Title: Dnai7 (Dynein axonemal intermediate chain 7), Mus musculus

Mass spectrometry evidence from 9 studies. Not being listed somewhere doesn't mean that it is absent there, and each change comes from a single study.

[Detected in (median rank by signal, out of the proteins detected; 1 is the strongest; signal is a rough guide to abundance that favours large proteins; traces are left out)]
• sperm: no. 1300 of 4600 (2 studies, 1200 to 1300)
• retina: no. 3600 of 7300 (1 study)
• testis: no. 3600 of 5900 (3 studies, 1200 to 3900)
• round spermatids: no. 4200 of 6100 (2 studies, 3600 to 4800)

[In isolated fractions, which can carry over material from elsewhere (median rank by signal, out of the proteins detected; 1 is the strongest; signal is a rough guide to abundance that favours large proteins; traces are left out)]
• bone marrow, membranes: no. 1100 of 8900 (1 study)

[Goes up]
• Compound 27 Elovl1 inhibitor (7 days) vs vehicle, in membrane fraction of bone marrow cells from INR leukemic mice co-cultured with bone marrow endothelial cells: 2.7-fold (n=3)